Neurospora crassa Tyrosine--tRNA ligase (NCU07755)

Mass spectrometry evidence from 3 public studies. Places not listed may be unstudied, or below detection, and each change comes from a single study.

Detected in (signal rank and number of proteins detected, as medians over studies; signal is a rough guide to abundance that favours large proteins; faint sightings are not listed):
- cultured cells | rank 450 of 3200 (2 studies, 360 to 540)
- mycelium | rank 470 of 3600 (1 study)
- conidia | rank 610 of 3600 (1 study)